Peptides released by trypsin shaving of intact Corynebacterium diphtheriae cells grown under low iron

Intact, washed cells of the toxigenic Corynebacterium diphtheriae strain 1737, grown to log phase in a chemically defined medium with very little iron, were briefly treated with trypsin. The peptides released into the buffer were collected and identified, giving a view of proteins whose parts are exposed on the cell surface. Values are each protein's percentage share of the sample, not absolute amounts.

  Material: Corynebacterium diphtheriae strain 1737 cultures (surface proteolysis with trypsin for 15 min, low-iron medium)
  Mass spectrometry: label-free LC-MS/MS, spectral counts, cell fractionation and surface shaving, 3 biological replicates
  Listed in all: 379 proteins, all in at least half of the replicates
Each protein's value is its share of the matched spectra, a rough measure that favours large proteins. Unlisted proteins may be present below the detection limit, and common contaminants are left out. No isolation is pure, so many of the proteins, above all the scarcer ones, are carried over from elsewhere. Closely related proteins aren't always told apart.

Gene	Protein name	Amount (ppm)	Found in
DIP2093	Putative Sdr-family related adhesin	28000	3/3
fas	Enoyl-CoA hydratase 2	19000	3/3
ChtA	Putative membrane protein	19000	3/3
DIP0659	Putative membrane protein	19000	3/3
ChtC	Putative membrane protein	16000	3/3
DIP0483	Putative secreted protein	13000	3/3
irp6A	Ferrisiderophore receptor Irp6A	12000	3/3
rplV	Large ribosomal subunit protein uL22	12000	3/3
DIP2062	Putative surface anchored protein	12000	3/3
rpsQ	Small ribosomal subunit protein uS17	11000	3/3
pdhC	Dihydrolipoamide acetyltransferase component of pyruvate dehydrogenase complex	11000	3/3
HbpA	Putative membrane protein	11000	3/3
ag84	Cell wall synthesis protein Wag31	9900	3/3
aceE	Pyruvate dehydrogenase E1 component	9600	3/3
carB	Carbamoyl-phosphate synthase large chain	9400	3/3
rplD	Large ribosomal subunit protein uL4	9300	3/3
rplB	Large ribosomal subunit protein uL2	9000	3/3
groEL2	Chaperonin GroEL 2	8800	3/3
pyc	Pyruvate carboxylase	8300	3/3
rplC	Large ribosomal subunit protein uL3	8000	3/3
dnaK	Chaperone protein DnaK	8000	3/3
rpmB	Large ribosomal subunit protein bL28	7700	3/3
clpC	ATP-dependent Clp protease ATP-binding subunit	7500	3/3
rplL	Large ribosomal subunit protein bL12	7300	3/3
rplO	Large ribosomal subunit protein uL15	7300	3/3
csp1	Putative secreted antigen	7300	3/3
rpsD	Small ribosomal subunit protein uS4	7100	3/3
rpsP	Small ribosomal subunit protein bS16	7000	3/3
tuf	Elongation factor Tu	6900	3/3
DIP1782	Putative RNA-associated protein	6900	3/3
hpf	Ribosome hibernation promoting factor	6900	3/3
rplJ	Large ribosomal subunit protein uL10	6800	3/3
gap	Glyceraldehyde-3-phosphate dehydrogenase	6700	3/3
CirA	Putative membrane protein	6500	3/3
rpsK	Small ribosomal subunit protein uS11	6300	3/3
deaD	ATP-dependent RNA helicase DeaD	6300	3/3
DIP0956	Putative peptide transport system secreted protein	6200	3/3
tig	Trigger factor	6100	3/3
rpsG	Small ribosomal subunit protein uS7	6000	3/3
rpsS	Small ribosomal subunit protein uS19	5900	3/3
rho	Transcription termination factor Rho	5800	3/3
rplA	Large ribosomal subunit protein uL1	5800	3/3
fumC	Fumarate hydratase class II	5800	3/3
clpB	Chaperone protein ClpB	5700	3/3
infB	Translation initiation factor IF-2	5700	3/3
hmuT	Iron-related transport system receptor protein	5600	3/3
rpsJ	Small ribosomal subunit protein uS10	5600	3/3
groEL1	Chaperonin GroEL 1	5500	3/3
rpmC	Large ribosomal subunit protein uL29	5500	3/3
DIP1062	Putative iron-siderophore uptake system exported solute-binding component	5400	3/3
rpsE	Small ribosomal subunit protein uS5	5400	3/3
rplQ	Large ribosomal subunit protein bL17	5300	3/3
DIP2189	Putative polyketide synthase	5200	3/3
DIP2036	Putative membrane protein	5200	3/3
acn	Aconitate hydratase A	5100	3/3
rpsR	Small ribosomal subunit protein bS18	5000	3/3
rplF	Large ribosomal subunit protein uL6	5000	3/3
rplX	Large ribosomal subunit protein uL24	5000	3/3
rplR	Large ribosomal subunit protein uL18	4800	3/3
odhA	2-oxoglutarate dehydrogenase, E1 and E2 components	4500	3/3
ftsH	ATP-dependent zinc metalloprotease FtsH	4500	3/3
rpsA	30S ribosomal protein S1	4400	3/3
rpsB	Small ribosomal subunit protein uS2	4400	3/3
rplN	Large ribosomal subunit protein uL14	4400	3/3
DIP2329	Conserved integral membrane protein	4300	3/3
rpsH	Small ribosomal subunit protein uS8	4100	3/3
accBC	Biotin carboxylase	4100	3/3
lpd	Dihydrolipoyl dehydrogenase	4100	3/3
pheS	Phenylalanine--tRNA ligase alpha subunit	3800	3/3
rpsC	Small ribosomal subunit protein uS3	3800	3/3
rplK	Large ribosomal subunit protein uL11	3700	3/3
DIP2015	Putative exported lipase	3600	3/3
rpmA	Large ribosomal subunit protein bL27	3600	3/3
ftsZ	Cell division protein FtsZ	3500	3/3
DIP0733	UPF0182 protein DIP0733	3500	3/3
DIP2194	Putative secreted antigen	3500	3/3
purB	Adenylosuccinate lyase	3400	3/3
ndh	NADH dehydrogenase	3400	3/3
ffh	Signal recognition particle protein	3300	3/3
rpoC	DNA-directed RNA polymerase subunit beta'	3300	3/3
DIP1445	DUF349 domain-containing protein	3300	3/3
fba	Fructose-bisphosphate aldolase	3200	3/3
ettA	Energy-dependent translational throttle protein EttA	3200	3/3
rplM	Large ribosomal subunit protein uL13	3200	3/3
secA1	Protein translocase subunit SecA 1	3200	3/3
rplE	Large ribosomal subunit protein uL5	3200	3/3
atpA	ATP synthase subunit alpha	3100	3/3
rplU	Large ribosomal subunit protein bL21	3100	3/3
sbm	Putative methylmalonyl-CoA mutase large subunit	3100	3/3
DIP2069	Putative secreted protein	3000	3/3
atpF	ATP synthase subunit b	2900	3/3
DIP1546	DivIVA domain-containing protein	2800	3/3
glyA	Serine hydroxymethyltransferase	2800	3/3
DIP2190	Putative polyketide synthase subunit	2800	3/3
rpsL	Small ribosomal subunit protein uS12	2800	3/3
rpmF	Large ribosomal subunit protein bL32	2800	3/3
DIP0357	Putative secreted bifunctional (Alpha-amylase and endo-alpha-glucosidase): starch degradation and integral membrane protein	2800	3/3
DIP2294	Peptidoglycan glycosyltransferase	2700	3/3
rpoB	DNA-directed RNA polymerase subunit beta	2700	3/3
rpsI	30S ribosomal protein S9	2700	3/3
eno	Enolase	2700	3/3
rplW	Large ribosomal subunit protein uL23	2700	3/3
adk	Adenylate kinase	2700	3/3
pccB2	Propionyl-CoA carboxylase beta chain 2	2700	3/3
etfB	Electron transfer flavoprotein beta-subunit	2600	3/3
hflX	GTPase HflX	2600	3/3
DIP1995	Putative membrane protein	2600	3/3
DIP1030	LUD_dom domain-containing protein	2600	3/3
serS	Serine--tRNA ligase	2600	3/3
slpA	Surface layer protein A	2500	3/3
DIP2116	Putative membrane anchored protein	2500	3/3
ChtB	Putative membrane protein	2500	3/3
fusA	Elongation factor G	2500	3/3
DIP2056	Putative ferredoxin/ferredoxin-NADP reductase	2400	3/3
prsA	Ribose-phosphate pyrophosphokinase	2400	3/3
pgk	Phosphoglycerate kinase	2400	3/3
groES	Co-chaperonin GroES	2300	3/3
DIP1281	Putative invasion protein	2300	3/3
DIP0762	Methyltransferase type 11 domain-containing protein	2300	3/3
mihF	Integration host factor	2300	3/3
HtaA	Putative membrane protein	2200	3/3
glpD	Putative glycerol-3-phosphate dehydrogenase	2200	3/3
DIP1455	PspA/IM30 family protein	2200	3/3
rpsF	Small ribosomal subunit protein bS6	2200	3/3
ptsG	PTS system, glucose-specific IIABC component	2200	3/3
rpmD	Large ribosomal subunit protein uL30	2200	3/3
ptsI	Phosphoenolpyruvate-protein phosphotransferase	2200	3/3
rpsT	Small ribosomal subunit protein bS20	2200	3/3
glyS	Glycine--tRNA ligase	2200	3/3
DIP2011	Putative surface anchored protein	2100	3/3
DIP1481	Putative secreted protein	2100	3/3
ctaC	Cytochrome c oxidase subunit 2	2100	3/3
DIP0324	Putative secreted protein	2100	3/3
DIP2276	UspA domain-containing protein	2100	3/3
DIP1427	Putative sugar related operon transcriptional regulator (PTS system)	2100	3/3
DIP0157	Putative secreted protein	2000	3/3
DIP0892	Glyceraldehyde-3-phosphate dehydrogenase	2000	3/3
aspA	Aspartate ammonia-lyase	2000	3/3
icd	Isocitrate dehydrogenase	2000	3/3
DIP0543	Putative sialidase	2000	3/3
DIP2339	Putative major secreted protein	2000	3/3
rpsM	Small ribosomal subunit protein uS13	1900	3/3
DIP1271	Putative kinase	1900	3/3
infC	Translation initiation factor IF-3	1900	3/3
DIP1497	Putative secreted penicillin-binding protein	1900	3/3
DIP0386	Putative ligase	1900	3/3
DIP1621	Putative secreted protein	1900	3/3
DIP1842	Putative membrane protein	1900	3/3
rplS	Large ribosomal subunit protein bL19	1800	3/3
rplT	Large ribosomal subunit protein bL20	1800	3/3
DIP1293	Putative ABC transport system, ATP-binding subunit	1800	3/3
murG	UDP-N-acetylglucosamine--N-acetylmuramyl-(pentapeptide) pyrophosphoryl-undecaprenol N-acetylglucosamine transferase	1800	3/3
DIP1725	Putative long-chain-fatty-acid-CoA ligase	1800	3/3
DIP1785	Mur ligase family protein	1800	3/3
gatA	Glutamyl-tRNA(Gln) amidotransferase subunit A	1800	3/3
cat1	Succinyl-CoA:Coenzyme A transferase	1800	3/3
gyrA	DNA gyrase subunit A	1700	3/3
rplY	Large ribosomal subunit protein bL25	1700	3/3
gltA	Citrate synthase	1700	3/3
DIP0225	Putative secreted polysaccharide deacetylase	1700	3/3
tkt	Transketolase	1700	3/3
rpmG	Large ribosomal subunit protein bL33	1700	3/3
DIP0393	Putative membrane protein	1700	3/3
DIP1660	UPF0337 protein DIP1660	1600	3/3
DIP1889	Putative transcriptional regulator	1600	3/3
ahcY	Adenosylhomocysteinase	1600	3/3
DIP2128	Putative substrate-binding transport protein	1600	3/3
rbfA	Ribosome-binding factor A	1600	3/3
DIP0491	Putative secreted amino acid hydrolase	1600	3/3
DIP1389	Putative secreted protein	1600	3/3
DIP0534	Putative sugar-binding secreted protein	1600	3/3
DIP0115	Inos-1-P_synth domain-containing protein	1600	3/3
obg	GTPase Obg	1600	3/3
sigA	RNA polymerase sigma factor SigA	1600	3/3
DIP0539	Putative sugar ABC transport syste ATP-binding protein	1600	3/3
pyk	Pyruvate kinase	1600	3/3
serA	D-3-phosphoglycerate dehydrogenase	1600	3/3
DIP1183	Putative membrane protein	1500	3/3
DIP2296	Putative MarR-family transcriptional regulator	1500	3/3
cas9	CRISPR-associated endonuclease Cas9	1500	3/3
DIP1890	Cysteine synthase	1500	3/3
pheT	Phenylalanine--tRNA ligase beta subunit	1500	3/3
DIP0615	Putative ABC transport system exported protein	1400	3/3
purH	Bifunctional purine biosynthesis protein PurH	1400	3/3
aroC	Chorismate synthase	1400	3/3
DIP2238	Putative acyltransferase	1400	3/3
topA	DNA topoisomerase 1	1400	3/3
qcrB	Cytochrome bc1 complex cytochrome b subunit	1400	3/3
thrA	Homoserine dehydrogenase	1400	3/3
DIP0292	Putative Na+/H+ antiporter subunit	1400	3/3
DIP1157	DoxX family protein	1400	3/3
ppgK	Polyphosphate glucokinase	1400	3/3
DIP2272	Possible sortase-like protein	1400	3/3
DIP2014	Putative membrane-anchored protein	1400	3/3
DIP2010	Putative surface-anchored membrane protein	1400	3/3
DIP2060	Putative membrane protein	1300	3/3
gpmA	2,3-bisphosphoglycerate-dependent phosphoglycerate mutase	1300	3/3
dirA	Alkyl hydroperoxide reductase C	1300	3/3
DIP1313	Nucleotide-binding protein DIP1313	1300	3/3
DIP1031	Putative iron-sulfur protein	1300	3/3
DIP0397	Putative secreted protein	1300	3/3
DIP1501	Putative membrane protein	1300	3/3
ilvC	Ketol-acid reductoisomerase (NADP(+))	1300	3/3
DIP1155	Putative stress related protein	1200	3/3
DIP1970	SpoU rRNA Methylase family protein	1200	3/3
glnE	Bifunctional glutamine synthetase adenylyltransferase/adenylyl-removing enzyme	1200	3/3
mltG	Endolytic murein transglycosylase	1200	3/3
cobT	Nicotinate-nucleotide--dimethylbenzimidazole phosphoribosyltransferase	1200	3/3
gatB	Aspartyl/glutamyl-tRNA(Asn/Gln) amidotransferase subunit B	1200	3/3
rpsO	Small ribosomal subunit protein uS15	1200	3/3
era	GTPase Era	1200	3/3
DIP1528	Putative transcriptional accessory protein	1200	3/3
DIP0939	Fructose-1,6-bisphosphatase	1200	3/3
DIP1461	Putative cell division protein	1200	3/3
ruvB	Holliday junction branch migration complex subunit RuvB	1200	3/3
DIP2130	Putative phosphoribosylformylglycinamidine synthase	1200	3/3
odhI	Oxoglutarate dehydrogenase inhibitor	1200	3/3
HtaB	Membrane protein	1200	3/3
DIP2319	Superoxide dismutase	1100	3/3
ahpD	Alkyl hydroperoxide reductase AhpD	1100	3/3
narG	Nitrate reductase (quinone)	1100	3/3
pccB1	Propionyl CoA carboxylase beta chain 1	1100	3/3
DIP1294	SUF system FeS cluster assembly SufBD core domain-containing protein	1100	3/3
DIP0784	Phosphoserine transaminase	1100	3/3
carA	Carbamoyl phosphate synthase small chain	1100	3/3
DIP1672	CHAD domain-containing protein	1100	3/3
rplI	Large ribosomal subunit protein bL9	1100	3/3
pccB	Propionyl-CoA carboxylase complex B subunit	1000	3/3
ftsI	Putative penicillin-binding (Cell division related) protein	1000	3/3
aroH	Phospho-2-dehydro-3-deoxyheptonate aldolase	1000	3/3
DIP0970	Putative secreted protein	1000	3/3
DIP0949	Putative ABC transport system membrane protein	1000	3/3
murC	UDP-N-acetylmuramate--L-alanine ligase	1000	3/3
gltX	Glutamate--tRNA ligase	1000	3/3
argG	Argininosuccinate synthase	1000	3/3
recA	Protein RecA	1000	3/3
purA	Adenylosuccinate synthetase	1000	3/3
ftsY	Signal recognition particle receptor FtsY	990	2/3
argH	Argininosuccinate lyase	990	2/3
ileS	Isoleucine--tRNA ligase	970	3/3
lysC	Aspartokinase	970	3/3
DIP0656	Putative transcriptional regulatory protein	970	3/3
DIP1965	Histone	970	3/3
whiA	Probable cell division protein WhiA	970	3/3
uvrA2	Putative excinuclease ABC subunit A2	940	2/3
DIP0057	Putative phosphoprotein phosphatase	940	2/3
rpsN	Small ribosomal subunit protein uS14	940	2/3
pyrD	Dihydroorotate dehydrogenase (quinone)	930	3/3
DIP2066	Putative surface-anchored fimbrial associated protein	910	2/3
DIP2207	Conserved putative secreted protein	910	2/3
DIP2287	Putative integral membrane transport protein	890	3/3
pckG	Phosphoenolpyruvate carboxykinase [GTP]	890	3/3
DIP0988	Putative macrolide resistance protein	890	3/3
sepF	Cell division protein SepF	890	3/3
DIP0719	DUF3107 domain-containing protein	890	3/3
parB	Putative chromosome partitioning protein	870	3/3
DIP1177	Tetratricopeptide repeat protein	870	3/3
DIP1184	Putative secreted protein	870	3/3
asd	Aspartate-semialdehyde dehydrogenase	870	3/3
DIP0862	UTP--glucose-1-phosphate uridylyltransferase	830	3/3
atpD	ATP synthase subunit beta	830	3/3
secF	Protein-export membrane protein SecF	830	3/3
DIP0704	FA_desaturase domain-containing protein	830	3/3
DIP2005	Putative D-Ala D-Ala carboxypeptidase	830	3/3
DIP0793	Putative secreted protein	830	3/3
alaS	Alanine--tRNA ligase	830	3/3
mqo	Probable malate:quinone oxidoreductase	830	3/3
rsmH	Ribosomal RNA small subunit methyltransferase H	830	3/3
DIP1858	Nicotinate phosphoribosyltransferase	830	3/3
DIP1880	Putative exported protein	830	3/3
mmdA	Methylmalonyl-CoA decarboxylase, alpha-subunit	830	3/3
ispG	4-hydroxy-3-methylbut-2-en-1-yl diphosphate synthase (flavodoxin)	830	3/3
DIP0161	Putative oxidoreductase	830	3/3
DIP2286	Putative cation-transporting P-type ATPase	830	3/3
prfC	Peptide chain release factor 3	810	3/3
DIP0567	Poly(ethylene terephthalate) hydrolase	810	3/3
DIP1212	Putative RNA helicase	770	2/3
gmk	Guanylate kinase	770	2/3
DIP1001	Putative exported protein	770	2/3
DIP0630	Putative methionine biosynthesis-related protein	740	2/3
DIP1289	Putative ABC transport system ATP-binding protein	720	3/3
DIP1447	Putative membrane protein	720	3/3
DIP0444	Putative membrane protein	720	3/3
tsf	Elongation factor Ts	720	3/3
pyrH	Uridylate kinase	720	3/3
ligA	DNA ligase	720	3/3
DIP1615	Non-specific serine/threonine protein kinase	720	3/3
DIP1984	Septicolysin	720	3/3
dxs	1-deoxy-D-xylulose-5-phosphate synthase	680	3/3
DIP1032	Putative oxididoreductase subunit	680	3/3
thrB	Homoserine kinase	680	3/3
pknB	Non-specific serine/threonine protein kinase	680	3/3
DIP2115	Putative aldehyde dehydrogenase	680	3/3
DIP0303	Putative transcription regulator	680	3/3
DIP1378	Probable transcriptional regulatory protein DIP1378	680	3/3
DIP0326	NAD(P)-bd_dom domain-containing protein	680	3/3
pnp	Polyribonucleotide nucleotidyltransferase	680	3/3
rnj	Ribonuclease J	660	3/3
gnd	6-phosphogluconate dehydrogenase, decarboxylating	660	3/3
DIP1991	Putative membrane protein	660	3/3
engA	GTPase Der	660	3/3
DIP1208	Putative secreted protein	660	3/3
rpmE2	Large ribosomal subunit protein bL31B	660	3/3
DIP0371	Putative succinate dehydrogenase	660	3/3
DIP0703	Putative oxidoreductase	660	3/3
relA	GTP pyrophosphokinase	660	3/3
DIP0162	Putative oxidoreductase, FAD-binding	660	3/3
DIP0682	Putative mannose-1-phosphate guanyltransferase	660	3/3
DIP0997	Iron-sulfur cluster carrier protein	660	3/3
DIP1573	Putative DNA polymerase III epsilon subunit	660	3/3
guaB	Inosine-5'-monophosphate dehydrogenase	660	3/3
lysU	Lysine--tRNA ligase	640	2/3
DIP2265	Coil containing protein	640	2/3
DIP1119	Conserved hypothetical exported protein	620	2/3
DIP0513	Putative oligopeptide transport system (Integral membrane and ATP-binding proteins)	620	2/3
DIP0294	Putative membrane protein	620	2/3
DIP2262	Putative oxidoreductase	620	2/3
DIP0544	Putative secreted protein	620	2/3
DIP0123	ROK family protein	620	2/3
DIP0278	Putative surface-anchored membrane protein	600	2/3
DIP0826	Putative sulfite synthesis related protein	600	2/3
DIP0021	Putative solute-binding lipoprotein	600	2/3
DIP0405	Putative cation transport protein	560	2/3
DIP1516	Signal peptidase I	540	2/3
dapB	4-hydroxy-tetrahydrodipicolinate reductase	540	2/3
cspB	Cold shock protein B	520	3/3
DIP0775	Resuscitation-promoting factor Rpf1	520	3/3
ilvE	Branched-chain-amino-acid aminotransferase	520	3/3
DIP0410	Putative phosphoglycerate mutase	520	3/3
DIP0687	Putative phosphomannomutase	520	3/3
DIP2126	Putative binding-protein-dependent integral membrane transport protein	520	3/3
DIP1718	Putative PhoH-like protein	520	3/3
cobN	Putative cobalamin biosynthesis related protein	520	3/3
DIP0791	Putative transport membrane protein	520	3/3
DIP2375	Putative hydrolase	520	3/3
rpoZ	DNA-directed RNA polymerase subunit omega	520	3/3
DIP1086	Putative iron transport system exported solute-binding component	520	3/3
glmU	Bifunctional protein GlmU	520	3/3
DIP0741	Uncharacterized protein	520	3/3
DIP0098	Putative membrane protein	520	3/3
DIP0833	Putative succinate-semialdehyde dehydrogenase	520	3/3
murE	UDP-N-acetylmuramoyl-L-alanyl-D-glutamate--2,6-diaminopimelate ligase	520	3/3
DIP0118	Putative dehydrogenase	520	3/3
DIP0111	Putative lipoprotein	520	3/3
tsaD	tRNA N6-adenosine threonylcarbamoyltransferase	520	3/3
DIP2325	Putative surface-anchored protein	520	3/3
dtxR	Diphtheria toxin repressor	520	3/3
DIP0610	Putative ABC transport system secreted protein	520	3/3
DIP0651	DUF6815 domain-containing protein	520	3/3
mapB	Methionine aminopeptidase	520	3/3
DIP0730	Endopeptidase La	520	3/3
DIP0717	Putative ATP-dependent RNA helicase	520	3/3
gatC	Aspartyl/glutamyl-tRNA(Asn/Gln) amidotransferase subunit C	520	3/3
dnaN	Beta sliding clamp	520	3/3
hemL	Glutamate-1-semialdehyde 2,1-aminomutase	520	3/3
glpK	Glycerol kinase	520	3/3
nagB	Glucosamine-6-phosphate deaminase	520	3/3
DIP0855	Histidine kinase	520	3/3
clpP1	ATP-dependent Clp protease proteolytic subunit 1	520	3/3
DIP1102	DUF262 domain-containing protein	520	3/3
irp6C	ATP-binding protein Irp6C	520	3/3
DIP0358	Putative CoA-ligase	500	2/3
DIP0174	Putative ABC transport system, ATP-binding protein	500	2/3
pbpA	Putative secreted penicillin-binding protein	500	2/3
secE	Protein translocase subunit SecE	480	2/3
DIP2209	Type I-E CRISPR-associated protein Cas7/Cse4/CasC	480	2/3
DIP0485	Putative ABC transport system integral membrane protein	480	2/3
DIP2196	Conserved putative integral membrane protein	480	2/3
bipA	50S ribosomal subunit assembly factor BipA	480	2/3
ilvA	L-threonine dehydratase	480	2/3
DIP0061	Putative cation-transporting ATPase	460	2/3
thiO	Putative thiamine biosynthesis oxidoreductase	460	2/3
ctaD	Cytochrome c oxidase subunit 1	460	2/3
DIP0257	Aminotransferase	460	2/3
DIP1276	Putative secreted protein	460	2/3
DIP1701	Putative ribonuclease	460	2/3
DIP1043	YrdC-like domain-containing protein	460	2/3
DIP0680	LytR family transcriptional regulator	460	2/3
DIP2227	Probable surface-anchored fimbrial subunit	460	2/3

Near the top are a predicted Sdr-family adhesin, the heme-binding surface proteins ChtA, ChtC and HbpA, and the siderophore receptor Irp6A. These fit a surface that is geared for iron and heme capture. Many ribosomal proteins and chaperones, and the glycolytic enzyme glyceraldehyde-3-phosphate dehydrogenase, are also released, as is usual in surface shaving, where some cells lyse or shed cytoplasmic proteins, so appearing here does not by itself prove a protein is surface-exposed.